# Chromatin proteome of DNMT3L knockout versus wild-type human H9 naive pluripotent stem cells

DNMT3L is a catalytically inactive relative of the de novo DNA methyltransferases DNMT3A and DNMT3B, which it binds and stimulates. It is highly enriched in naive human pluripotent stem cells, which resemble the pre-implantation epiblast. Here chromatin-enriched protein fractions from a DNMT3L knockout clone of naive H9 embryonic stem cells were compared with the wild-type parental line by label-free mass spectrometry.

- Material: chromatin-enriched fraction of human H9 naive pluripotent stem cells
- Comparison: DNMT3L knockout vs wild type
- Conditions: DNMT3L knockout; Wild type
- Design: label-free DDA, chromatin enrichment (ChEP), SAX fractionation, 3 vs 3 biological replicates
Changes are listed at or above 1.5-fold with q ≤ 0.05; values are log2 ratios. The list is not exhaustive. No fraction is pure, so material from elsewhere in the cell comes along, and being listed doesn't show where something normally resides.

Of 5399 proteins tested, 89 were higher and 92 lower in “DNMT3L knockout” than in “Wild type”.

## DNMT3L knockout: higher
- H2BC13 (Histone H2B type 1-L) [Q99880] — +3.0
- NQO1 (NAD(P)H dehydrogenase [quinone] 1) [P15559] — +2.5
- HDGFL1 (Hepatoma-derived growth factor-like protein 1) [Q5TGJ6] — +2.4
- INSR (Insulin receptor) [P06213] — +2.2
- SVIL (Supervillin) [O95425] — +2.0
- PEG10 (Retrotransposon-derived protein PEG10) [Q86TG7] — +2.0
- PNMA5 (Paraneoplastic antigen-like protein 5) [Q96PV4] — +1.9
- GOLPH3L (Golgi phosphoprotein 3-like) [Q9H4A5] — +1.7
- GTSF1 (Gametocyte-specific factor 1) [Q8WW33] — +1.7
- TMSB4X (Thymosin beta-4) [P62328] — +1.7
- HIST1H1T (Histone cluster 1, H1t) [A1L407] — +1.7
- ZNF460 (Zinc finger protein 460) [Q14592] — +1.6
- H2BC1 (Histone H2B type 1-A) [Q96A08] — +1.5
- CRIP1 (Cysteine-rich protein 1) [P50238] — +1.5
- PCK2 (Phosphoenolpyruvate carboxykinase [GTP], mitochondrial) [Q16822] — +1.5
- UCHL1 (Ubiquitin carboxyl-terminal hydrolase isozyme L1) [P09936] — +1.5
- ZNF675 (Zinc finger protein 675) [Q8TD23] — +1.4
- TAGLN (Transgelin) [Q01995] — +1.4
- RMDN1 (Regulator of microtubule dynamics protein 1) [Q96DB5] — +1.3
- Q96GD7 (CSDA protein) — +1.3
- ASNS (Asparagine synthetase [glutamine-hydrolyzing]) [P08243] — +1.2
- ZNF3 (Zinc finger protein 3) [P17036] — +1.2
- PSMB7 (Proteasome subunit beta type-7) [Q99436] — +1.2
- C2CD4C (C2 calcium-dependent domain-containing protein 4C) [Q8TF44] — +1.2
- GRB10 (Growth factor receptor-bound protein 10) [Q13322] — +1.2
- ZNF737 (Zinc finger protein 737) [O75373] — +1.2
- M6PR (Cation-dependent mannose-6-phosphate receptor) [P20645] — +1.1
- SDHB (Succinate dehydrogenase [ubiquinone] iron-sulfur subunit, mitochondrial) [P21912] — +1.1
- EIF4B (Eukaryotic translation initiation factor 4B) [P23588] — +1.1
- RIMKLB (Beta-citrylglutamate synthase B) [Q9ULI2] — +1.1
- FARP1 (FERM, ARHGEF and pleckstrin domain-containing protein 1) [Q9Y4F1] — +1.0
- PRKAR2B (cAMP-dependent protein kinase type II-beta regulatory subunit) [P31323] — +1.0
- TBRG4 (FAST kinase domain-containing protein 4) [Q969Z0] — +1.0
- CAMK2D (Calcium/calmodulin-dependent protein kinase type II subunit delta) [Q13557] — +1.0
- OSBPL3 (Oxysterol-binding protein-related protein 3) [Q9H4L5] — +1.0
- PSPH (Phosphoserine phosphatase) [P78330] — +1.0
- YBX3 (Y-box-binding protein 3) [P16989] — +1.0
- CDCA7L (Cell division cycle-associated 7-like protein) [Q96GN5] — +1.0
- FILIP1 (Filamin-A-interacting protein 1) [Q7Z7B0] — +1.0
- CTU1 (Cytoplasmic tRNA 2-thiolation protein 1) [Q7Z7A3] — +1.0
- ANXA4 (Annexin A4) [P09525] — +0.9
- GSTM4 (Glutathione S-transferase Mu 4) [Q03013] — +0.9
- DDX11L8 (Putative ATP-dependent DNA helicase DDX11-like protein 8) [A8MPP1] — +0.9
- RNF126 (E3 ubiquitin-protein ligase RNF126) [Q9BV68] — +0.9
- CKS1B (Cyclin-dependent kinases regulatory subunit 1) [P61024] — +0.9
- ZNF622 (Cytoplasmic 60S subunit biogenesis factor ZNF622) [Q969S3] — +0.9
- CHEK2 (Serine/threonine-protein kinase Chk2) [O96017] — +0.9
- CRYBG1 (Beta/gamma crystallin domain-containing protein 1) [Q9Y4K1] — +0.9
- OCLN (Occludin) [Q16625] — +0.8
- TAX1BP1 (Tax1-binding protein 1) [Q86VP1] — +0.8
- TRIM27 (Zinc finger protein RFP) [P14373] — +0.8
- NUP210 (Nuclear pore membrane glycoprotein 210) [Q8TEM1] — +0.8
- CIRBP (Cold-inducible RNA-binding protein) [Q14011] — +0.8
- TPM2 (Tropomyosin beta chain) [P07951] — +0.8
- TES (Testin) [Q9UGI8] — +0.8
- GDF3 (Growth/differentiation factor 3) [Q9NR23] — +0.8
- MYEF2 (Myelin expression factor 2) [Q9P2K5] — +0.8
- FADS2 (Acyl-CoA 6-desaturase) [O95864] — +0.8
- STAG3 (Cohesin subunit SA-3) [Q9UJ98] — +0.7
- ALPG (Alkaline phosphatase, germ cell type) [P10696] — +0.7
- LONP1 (Lon protease homolog, mitochondrial) [P36776] — +0.7
- OLAH (S-acyl fatty acid synthase thioesterase, medium chain) [Q9NV23] — +0.7
- NSD2 (Histone-lysine N-methyltransferase NSD2) [O96028] — +0.7
- CDK1 (Cyclin-dependent kinase 1) [P06493] — +0.7
- GOLGA1 (Golgin subfamily A member 1) [Q92805] — +0.7
- SDHA (Succinate dehydrogenase [ubiquinone] flavoprotein subunit, mitochondrial) [P31040] — +0.7
- ESD (S-formylglutathione hydrolase) [P10768] — +0.7
- MAGOHB (Protein mago nashi homolog 2) [Q96A72] — +0.7
- PDCD5 (Programmed cell death protein 5) [O14737] — +0.7
- EPB41L1 (Band 4.1-like protein 1) [Q9H4G0] — +0.7
- UBA2 (SUMO-activating enzyme subunit 2) [Q9UBT2] — +0.7
- KDM4C (Lysine-specific demethylase 4C) [Q9H3R0] — +0.7
- DIDO1 (Death-inducer obliterator 1) [Q9BTC0] — +0.7
- TRIP6 (Thyroid receptor-interacting protein 6) [Q15654] — +0.7
- YJU2 (Splicing factor YJU2) [Q9BW85] — +0.6
- HMGB2 (High mobility group protein B2) [P26583] — +0.6
- GJA1 (Gap junction alpha-1 protein) [P17302] — +0.6
- TRIM25 (E3 ubiquitin/ISG15 ligase TRIM25) [Q14258] — +0.6
- ADD2 (Beta-adducin) [P35612] — +0.6
- ITPR3 (Inositol 1,4,5-trisphosphate-gated calcium channel ITPR3) [Q14573] — +0.6
- ANXA11 (Annexin) [Q6ICS0] — +0.6
- FABP5 (Fatty acid-binding protein 5) [Q01469] — +0.6
- GNL3 (Guanine nucleotide binding protein-like 3 (Nucleolar), isoform CRA_b) [A0A024R2Z6] — +0.6
- NFKB2 (Nuclear factor NF-kappa-B p100 subunit) [Q00653] — +0.6
- MTHFD1L (Monofunctional C1-tetrahydrofolate synthase, mitochondrial) [Q6UB35] — +0.6
- STK39 (STE20/SPS1-related proline-alanine-rich protein kinase) [Q9UEW8] — +0.6
- SUCLA2 (Succinate--CoA ligase [ADP-forming] subunit beta, mitochondrial) [Q9P2R7] — +0.6
- MAP1B (Microtubule-associated protein 1B) [P46821] — +0.6
- PUS7 (Pseudouridylate synthase 7 homolog) [Q96PZ0] — +0.6

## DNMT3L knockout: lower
- DNMT3L (DNA (cytosine-5)-methyltransferase 3-like) [Q9UJW3] — -11.0
- ACOT1/ACOT2 (Acyl-coenzyme A thioesterase 1) [Q86TX2] — -3.0
- PEX6 (Peroxisomal ATPase PEX6) [Q13608] — -2.6
- STK36 (Serine/threonine-protein kinase 36) [Q9NRP7] — -2.0
- CRIP2 (Cysteine-rich protein 2) [P52943] — -1.9
- NID1 (Nidogen-1) [P14543] — -1.8
- LAMB2 (Laminin subunit beta-2) [P55268] — -1.7
- TBCK (TBC domain-containing protein kinase-like protein) [Q8TEA7] — -1.7
- MSN (Moesin) [P26038] — -1.7
- GSTZ1 (Maleylacetoacetate isomerase) [O43708] — -1.7
- LAMA1 (Laminin subunit alpha-1) [P25391] — -1.6
- CCDC88C (Protein Daple) [Q9P219] — -1.5
- KYAT3 (Kynurenine--oxoglutarate transaminase 3) [Q6YP21] — -1.5
- SMARCA1 (SWI/SNF-related matrix-associated actin-dependent regulator of chromatin subfamily A member 1) [P28370] — -1.4
- LAMB1 (Laminin subunit beta-1) [P07942] — -1.3
- DNAJB4 (DnaJ homolog subfamily B member 4) [Q9UDY4] — -1.2
- AFDN (Afadin) [P55196] — -1.2
- INTS15 (Integrator complex subunit 15) [Q96N11] — -1.2
- PNPO (Pyridoxine-5'-phosphate oxidase) [Q9NVS9] — -1.2
- CEP43 (Centrosomal protein 43) [O95684] — -1.1
- HSPA12B (Heat shock 70 kDa protein 12B) [Q96MM6] — -1.1
- RBP1 (Retinol-binding protein 1) [P09455] — -1.1
- PYGL (Glycogen phosphorylase, liver form) [P06737] — -1.1
- CEP250 (Centrosome-associated protein CEP250) [Q9BV73] — -1.1
- MROH1 (Maestro heat-like repeat-containing protein family member 1) [Q8NDA8] — -1.1
- DHCR24 (Delta(24)-sterol reductase) [Q15392] — -1.1
- ELF3 (ETS-related transcription factor Elf-3) [P78545] — -1.1
- EFHD1 (EF-hand domain-containing protein D1) [Q9BUP0] — -1.1
- GABARAPL2 (Gamma-aminobutyric acid receptor-associated protein-like 2) [P60520] — -1.1
- MPI (Mannose-6-phosphate isomerase) [P34949] — -1.0
- IBA57 (Iron-sulfur cluster assembly factor IBA57, mitochondrial) [Q5T440] — -1.0
- RFLNB (Refilin-B) [Q8N5W9] — -1.0
- CAND2 (Cullin-associated NEDD8-dissociated protein 2) [O75155] — -1.0
- NBAS (NBAS subunit of NRZ tethering complex) [A2RRP1] — -1.0
- UGP2 (UTP--glucose-1-phosphate uridylyltransferase) [Q16851] — -1.0
- ECI2 (Enoyl-CoA delta isomerase 2) [O75521] — -1.0
- LRRC41 (Leucine-rich repeat-containing protein 41) [Q15345] — -1.0
- TERF2 (Telomeric repeat-binding factor 2) [Q15554] — -1.0
- SCFD2 (Sec1 family domain-containing protein 2) [Q8WU76] — -1.0
- CCS (Copper chaperone for superoxide dismutase) [O14618] — -1.0
- HDAC6 (Protein deacetylase HDAC6) [Q9UBN7] — -1.0
- ENO2 (Gamma-enolase) [P09104] — -1.0
- EHHADH (Peroxisomal bifunctional enzyme) [Q08426] — -1.0
- ADA (Adenosine deaminase) [P00813] — -0.9
- CBS (Cystathionine beta-synthase) [P35520] — -0.9
- QKI (KH domain-containing RNA-binding protein QKI) [Q96PU8] — -0.9
- MTCH1 (Mitochondrial carrier homolog 1) [Q9NZJ7] — -0.9
- INF2 (Inverted formin-2) [Q27J81] — -0.9
- L1TD1 (LINE-1 type transposase domain-containing protein 1) [Q5T7N2] — -0.9
- FLNC (Filamin-C) [Q14315] — -0.9
- CXADR (Coxsackievirus and adenovirus receptor) [P78310] — -0.9
- HPRT1 (Hypoxanthine-guanine phosphoribosyltransferase) [P00492] — -0.8
- MRI1 (Methylthioribose-1-phosphate isomerase) [Q9BV20] — -0.8
- NEDD4 (E3 ubiquitin-protein ligase NEDD4) [P46934] — -0.8
- PAN2 (PAN2-PAN3 deadenylation complex catalytic subunit PAN2) [Q504Q3] — -0.8
- CCDC22 (Coiled-coil domain-containing protein 22) [O60826] — -0.8
- CEP131 (Centrosomal protein of 131 kDa) [Q9UPN4] — -0.8
- OSTF1 (Osteoclast-stimulating factor 1) [Q92882] — -0.8
- EEF1A2 (Elongation factor 1-alpha 2) [Q05639] — -0.8
- LAMC1 (Laminin subunit gamma-1) [P11047] — -0.8
- DCP1B (mRNA-decapping enzyme 1B) [Q8IZD4] — -0.8
- PBDC1 (Protein PBDC1) [Q9BVG4] — -0.8
- PGRMC1 (Membrane-associated progesterone receptor component 1) [O00264] — -0.8
- SIX4 (Homeobox protein SIX4) [Q9UIU6] — -0.8
- DYNC1LI2 (Cytoplasmic dynein 1 light intermediate chain 2) [O43237] — -0.8
- EPPK1 (Epiplakin) [P58107] — -0.8
- RAP2C (Ras-related protein Rap-2c) [Q9Y3L5] — -0.7
- USP11 (Ubiquitin carboxyl-terminal hydrolase 11) [P51784] — -0.7
- PYCARD (Apoptosis-associated speck-like protein containing a CARD) [Q9ULZ3] — -0.7
- NCOR2 (Nuclear receptor corepressor 2) [Q9Y618] — -0.7
- PIK3C3 (Phosphatidylinositol 3-kinase catalytic subunit type 3) [Q8NEB9] — -0.7
- DUS2 (tRNA-dihydrouridine(20) synthase [NAD(P)+]-like) [Q9NX74] — -0.7
- CIT (Citron Rho-interacting kinase) [O14578] — -0.7
- STX16 (Syntaxin-16) [O14662] — -0.7
- HSPA1A/HSPA1B (Heat shock 70 kDa protein 1A) [P0DMV8] — -0.7
- ACSL4 (Long-chain-fatty-acid--CoA ligase 4) [O60488] — -0.7
- PLS3 (Plastin-3) [P13797] — -0.7
- PKP3 (Plakophilin-3) [Q9Y446] — -0.7
- UROD (Uroporphyrinogen decarboxylase) [P06132] — -0.7
- ATM (Serine-protein kinase ATM) [Q13315] — -0.7
- MMS22L (Protein MMS22-like) [Q6ZRQ5] — -0.6
- PIK3R4 (Phosphoinositide 3-kinase regulatory subunit 4) [Q99570] — -0.6
- ODR4 (Protein odr-4 homolog) [Q5SWX8] — -0.6
- HPF1 (Histone PARylation factor 1) [Q9NWY4] — -0.6
- MYO1B (Unconventional myosin-Ib) [O43795] — -0.6
- CSTF2 (Cleavage stimulation factor subunit 2) [P33240] — -0.6
- PPP3CB (Serine/threonine-protein phosphatase 2B catalytic subunit beta isoform) [P16298] — -0.6
- WDHD1 (WD repeat and HMG-box DNA-binding protein 1) [O75717] — -0.6
- THOC1 (THO complex subunit 1) [Q96FV9] — -0.6
- PYGB (Glycogen phosphorylase, brain form) [P11216] — -0.6
- FDFT1 (Squalene synthase) [P37268] — -0.6
- PTAR1 (Protein prenyltransferase alpha subunit repeat-containing protein 1) [Q7Z6K3] — -0.6

DNMT3L is essentially absent in the knockout, about 2,000-fold below wild type. Among the proteins that rise are several normally silenced by DNA methylation or restricted to germ cells, including GTSF1, the testis histone H1t, the meiotic cohesin STAG3, the imprinted retrotransposon-derived PEG10, and several KRAB zinc-finger proteins. Basement-membrane components (laminins LAMA1, LAMB1 and LAMB2, and nidogen-1) fall; because the knockout is a single clone, some differences may reflect clonal variation rather than loss of DNMT3L.